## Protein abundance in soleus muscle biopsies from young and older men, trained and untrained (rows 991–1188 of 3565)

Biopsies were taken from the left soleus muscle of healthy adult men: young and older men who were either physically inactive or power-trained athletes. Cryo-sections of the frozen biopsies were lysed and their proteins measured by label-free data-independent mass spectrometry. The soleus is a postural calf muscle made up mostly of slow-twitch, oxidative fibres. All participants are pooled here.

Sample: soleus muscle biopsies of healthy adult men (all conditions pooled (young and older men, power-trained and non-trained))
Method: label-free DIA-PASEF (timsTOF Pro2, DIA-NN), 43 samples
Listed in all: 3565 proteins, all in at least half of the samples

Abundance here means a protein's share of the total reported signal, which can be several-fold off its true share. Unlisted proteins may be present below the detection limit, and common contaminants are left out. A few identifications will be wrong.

ACAA1 (3-ketoacyl-CoA thiolase, peroxisomal): 110 ppm; DMAC2L (ATP synthase subunit s, mitochondrial): 110 ppm; MAPK1 (Mitogen-activated protein kinase 1): 110 ppm; CBR4 (3-oxoacyl-[acyl-carrier-protein] reductase): 110 ppm; SERPING1 (Plasma protease C1 inhibitor): 110 ppm; PTGR1 (Prostaglandin reductase 1): 110 ppm; NT5C1A (Cytosolic 5'-nucleotidase 1A): 100 ppm; PDXK (Pyridoxal kinase): 100 ppm; SPR (Sepiapterin reductase): 100 ppm; COPS7A (COP9 signalosome complex subunit 7a): 100 ppm.
FAM210A (Protein FAM210A): 100 ppm; SARNP (SAP domain-containing ribonucleoprotein): 100 ppm; TTR (Transthyretin): 100 ppm; ELOB (Elongin-B): 100 ppm; PNP (Purine nucleoside phosphorylase): 100 ppm; NIT2 (Omega-amidase NIT2): 100 ppm; HNRNPH1 (Heterogeneous nuclear ribonucleoprotein H): 100 ppm; CACNG1 (Voltage-dependent calcium channel gamma-1 subunit): 100 ppm; AHSG (Alpha-2-HS-glycoprotein): 100 ppm; IBA57 (Iron-sulfur cluster assembly factor IBA57, mitochondrial): 100 ppm.
HSPA4 (Heat shock 70 kDa protein 4): 100 ppm; EPDR1 (Mammalian ependymin-related protein 1): 100 ppm; TMEM126A (Transmembrane protein 126A): 100 ppm; D2HGDH (D-2-hydroxyglutarate dehydrogenase, mitochondrial): 100 ppm; LAMP1 (Lysosome-associated membrane glycoprotein 1): 100 ppm; PPP3CA (Protein phosphatase 3 catalytic subunit alpha): 100 ppm; THBS1 (Thrombospondin-1): 100 ppm; BLMH (Bleomycin hydrolase): 100 ppm; DHTKD1 (2-oxoadipate dehydrogenase complex component E1): 100 ppm; PAFAH1B1 (Platelet-activating factor acetylhydrolase IB subunit beta): 100 ppm.
FAH (Fumarylacetoacetase): 100 ppm; PPP5C (Serine/threonine-protein phosphatase 5): 100 ppm; SARS1 (Serine--tRNA ligase, cytoplasmic): 100 ppm; TMLHE (Trimethyllysine dioxygenase, mitochondrial): 100 ppm; TPT1 (Translationally-controlled tumor protein): 100 ppm; RPL36 (Large ribosomal subunit protein eL36): 100 ppm; NLRX1 (NLR family member X1): 100 ppm; RPL19 (Large ribosomal subunit protein eL19): 100 ppm; MMRN2 (Multimerin-2): 100 ppm; TIPRL (TIP41-like protein): 100 ppm.
COPS5 (COP9 signalosome complex subunit 5): 100 ppm; MRRF (Ribosome-recycling factor, mitochondrial): 100 ppm; RPL27 (Large ribosomal subunit protein eL27): 100 ppm; CLIC5 (Chloride intracellular channel protein 5): 100 ppm; MPP1 (55 kDa erythrocyte membrane protein): 100 ppm; SPAG7 (Sperm-associated antigen 7): 100 ppm; PPM1A (Protein phosphatase 1A): 100 ppm; UBXN1 (UBX domain-containing protein 1): 100 ppm; RPS21 (Small ribosomal subunit protein eS21): 100 ppm; PCCA (Propionyl-CoA carboxylase alpha chain, mitochondrial): 99 ppm.
TSN (Translin): 99 ppm; CACNB3 (Voltage-dependent L-type calcium channel subunit beta-3): 99 ppm; EXOC4 (Exocyst complex component 4): 99 ppm; NQO2 (Ribosyldihydronicotinamide dehydrogenase [quinone]): 99 ppm; TMX4 (Thioredoxin-related transmembrane protein 4): 99 ppm; NES (Nestin): 98 ppm; RAB10 (Ras-related protein Rab-10): 98 ppm; SNAP29 (Synaptosomal-associated protein 29): 98 ppm; CAVIN3 (Caveolae-associated protein 3): 98 ppm; PMPCA (Mitochondrial-processing peptidase subunit alpha): 98 ppm.
MMUT (Methylmalonyl-CoA mutase, mitochondrial): 98 ppm; SLC27A1 (Long-chain fatty acid transport protein 1): 98 ppm; SCO1 (Protein SCO1 homolog, mitochondrial): 98 ppm; HMGCL (Hydroxymethylglutaryl-CoA lyase, mitochondrial): 97 ppm; CP (Ceruloplasmin): 97 ppm; PLIN2 (Perilipin-2): 97 ppm; HNRNPDL (Heterogeneous nuclear ribonucleoprotein D-like): 97 ppm; SORBS1 (Sorbin and SH3 domain-containing protein 1): 97 ppm; LGALS7 (Galectin-7): 97 ppm; PCYT2 (Ethanolamine-phosphate cytidylyltransferase): 97 ppm.
DARS1 (Aspartate--tRNA ligase, cytoplasmic): 97 ppm; UACA (Uveal autoantigen with coiled-coil domains and ankyrin repeats): 97 ppm; ATPAF1 (ATP synthase mitochondrial F1 complex assembly factor 1): 97 ppm; EIF4E (Eukaryotic translation initiation factor 4E): 97 ppm; CSE1L (Exportin-2): 96 ppm; ISOC1 (Isochorismatase domain-containing protein 1): 96 ppm; S100A13 (Protein S100-A13): 96 ppm; HNRNPH3 (Heterogeneous nuclear ribonucleoprotein H3): 96 ppm; DUSP29 (Dual specificity phosphatase 29): 96 ppm; BANF1 (Barrier-to-autointegration factor): 96 ppm.
NONO (Non-POU domain-containing octamer-binding protein): 96 ppm; ATG3 (Ubiquitin-like-conjugating enzyme ATG3): 96 ppm; UCHL1 (Ubiquitin carboxyl-terminal hydrolase isozyme L1): 95 ppm; QARS1 (Glutamine--tRNA ligase): 95 ppm; EIF3B (Eukaryotic translation initiation factor 3 subunit B): 95 ppm; ITIH1 (Inter-alpha-trypsin inhibitor heavy chain H1): 95 ppm; BGN (Biglycan): 95 ppm; MYO1C (Unconventional myosin-Ic): 95 ppm; RPN1 (Dolichyl-diphosphooligosaccharide--protein glycosyltransferase subunit 1): 95 ppm; RPL35A (Large ribosomal subunit protein eL33): 95 ppm.
DHX9 (ATP-dependent RNA helicase A): 95 ppm; SELENOW (Selenoprotein W): 95 ppm; YWHAQ (14-3-3 protein theta): 95 ppm; PERM1 (PGC-1 and ERR-induced regulator in muscle protein 1): 95 ppm; CHMP3 (Charged multivesicular body protein 3): 94 ppm; ADPRS (ADP-ribosylhydrolase ARH3): 94 ppm; SPEG (Striated muscle preferentially expressed protein kinase): 94 ppm; SRSF1 (Serine/arginine-rich splicing factor 1): 93 ppm; RTCB (RNA-splicing ligase RtcB homolog): 93 ppm; IDE (Insulin-degrading enzyme): 93 ppm.
RAB6A (Ras-related protein Rab-6A): 93 ppm; NSF (Vesicle-fusing ATPase): 93 ppm; STOML2 (Stomatin-like protein 2, mitochondrial): 93 ppm; RAB18 (Ras-related protein Rab-18): 93 ppm; RAB1A (Ras-related protein Rab-1A): 93 ppm; RMDN1 (Regulator of microtubule dynamics protein 1): 93 ppm; CRIP2 (Cysteine-rich protein 2): 92 ppm; GSTK1 (Glutathione S-transferase kappa 1): 92 ppm; HSPBP1 (Hsp70-binding protein 1): 92 ppm; TLN2 (Talin-2): 92 ppm.
DCTN1 (Dynactin subunit 1): 92 ppm; GANAB (Neutral alpha-glucosidase AB): 92 ppm; ITGB6 (Integrin beta-6): 92 ppm; PGRMC2 (Membrane-associated progesterone receptor component 2): 92 ppm; CLIC1 (Chloride intracellular channel protein 1): 92 ppm; RAB2A (Ras-related protein Rab-2A): 91 ppm; DIDO1 (Death-inducer obliterator 1): 91 ppm; TMEM65 (Transmembrane protein 65): 91 ppm; PPP2R2A (Serine/threonine-protein phosphatase 2A 55 kDa regulatory subunit B alpha isoform): 91 ppm; EIF4A1 (Eukaryotic initiation factor 4A-I): 90 ppm.
TBC1D17 (TBC1 domain family member 17): 90 ppm; PAFAH1B2 (Platelet-activating factor acetylhydrolase IB subunit alpha2): 90 ppm; MAP2K2 (Dual specificity mitogen-activated protein kinase kinase 2): 90 ppm; RARS1 (Arginine--tRNA ligase, cytoplasmic): 90 ppm; TPP2 (Tripeptidyl-peptidase 2): 90 ppm; GRB2 (Growth factor receptor-bound protein 2): 90 ppm; MYO18A (Unconventional myosin-XVIIIa): 89 ppm; NAE1 (NEDD8-activating enzyme E1 regulatory subunit): 89 ppm; APCS (Serum amyloid P-component): 89 ppm; PARP1 (Poly [ADP-ribose] polymerase 1): 89 ppm.
CAPNS1 (Calpain small subunit 1): 89 ppm; RPS17 (Small ribosomal subunit protein eS17): 89 ppm; MAPRE3 (Microtubule-associated protein RP/EB family member 3): 88 ppm; ESYT1 (Extended synaptotagmin-1): 88 ppm; RPS23 (Small ribosomal subunit protein uS12): 88 ppm; CUL5 (Cullin-5): 88 ppm; PRMT1 (Protein arginine N-methyltransferase 1): 88 ppm; EEA1 (Early endosome antigen 1): 88 ppm; EZR (Ezrin): 88 ppm; HINT3 (Adenosine 5'-monophosphoramidase HINT3): 88 ppm.
SNTB1 (Beta-1-syntrophin): 88 ppm; USP47 (Ubiquitin carboxyl-terminal hydrolase 47): 88 ppm; MAP2K1 (Dual specificity mitogen-activated protein kinase kinase 1): 87 ppm; CACNB1 (Voltage-dependent L-type calcium channel subunit beta-1): 87 ppm; CUL3 (Cullin-3): 87 ppm; DBI (Acyl-CoA-binding protein): 87 ppm; CPNE3 (Copine-3): 87 ppm; XPNPEP1 (Xaa-Pro aminopeptidase 1): 87 ppm; MCCC2 (Methylcrotonoyl-CoA carboxylase beta chain, mitochondrial): 87 ppm; PNPO (Pyridoxine-5'-phosphate oxidase): 87 ppm.
HP1BP3 (Heterochromatin protein 1-binding protein 3): 87 ppm; STUB1 (E3 ubiquitin-protein ligase CHIP): 87 ppm; VPS4A (Vacuolar protein sorting-associated protein 4A): 87 ppm; APPL1 (DCC-interacting protein 13-alpha): 86 ppm; GLUL (Glutamine synthetase): 86 ppm; OPTN (Optineurin): 86 ppm; ACTR3 (Actin-related protein 3): 86 ppm; IQGAP1 (Ras GTPase-activating-like protein IQGAP1): 86 ppm; PANK4 (4'-phosphopantetheine phosphatase): 86 ppm; CTTN (Src substrate cortactin): 86 ppm.
PPP1R12B (Protein phosphatase 1 regulatory subunit 12B): 86 ppm; SCRN2 (Secernin-2): 86 ppm; ABLIM1 (Actin-binding LIM protein 1): 86 ppm; SEPTIN7 (Septin-7): 86 ppm; TXNRD2 (Thioredoxin reductase 2, mitochondrial): 86 ppm; ARSB (Arylsulfatase B): 86 ppm; PLBD1 (Phospholipase B-like 1): 86 ppm; MPC1 (Mitochondrial pyruvate carrier 1): 86 ppm; RPS20 (Small ribosomal subunit protein uS10): 85 ppm; RPL32 (Large ribosomal subunit protein eL32): 85 ppm.
JAGN1 (Protein jagunal homolog 1): 85 ppm; MRPS22 (Small ribosomal subunit protein mS22): 85 ppm; ABCF1 (ATP-binding cassette sub-family F member 1): 85 ppm; SNX12 (Sorting nexin-12): 85 ppm; RPL24 (Large ribosomal subunit protein eL24): 85 ppm; PITRM1 (Presequence protease, mitochondrial): 85 ppm; PLIN5 (Perilipin-5): 84 ppm; CPPED1 (Serine/threonine-protein phosphatase CPPED1): 84 ppm; MICU1 (Calcium uptake protein 1, mitochondrial): 84 ppm; MRPS23 (Small ribosomal subunit protein mS23): 84 ppm.
DCAF6 (DDB1- and CUL4-associated factor 6): 84 ppm; RTN3 (Reticulon-3): 84 ppm; TPPP3 (Tubulin polymerization-promoting protein family member 3): 84 ppm; GSS (Glutathione synthetase): 84 ppm; TMEM205 (Transmembrane protein 205): 84 ppm; METAP2 (Methionine aminopeptidase 2): 84 ppm; ARL8B (ADP-ribosylation factor-like protein 8B): 83 ppm; STIM1 (Stromal interaction molecule 1): 83 ppm; RAB1B (Ras-related protein Rab-1B): 83 ppm; AIMP1 (Aminoacyl tRNA synthase complex-interacting multifunctional protein 1): 83 ppm.
CHMP2A (Charged multivesicular body protein 2a): 83 ppm; EIF4H (Eukaryotic translation initiation factor 4H): 83 ppm; DYNC1H1 (Cytoplasmic dynein 1 heavy chain 1): 83 ppm; FAHD2A (Oxaloacetate tautomerase FAHD2A, mitochondrial): 83 ppm; PRMT5 (Protein arginine N-methyltransferase 5): 83 ppm; IST1 (IST1 homolog): 82 ppm; RAD50 (DNA repair protein RAD50): 82 ppm; UBE2I (SUMO-conjugating enzyme UBC9): 82 ppm.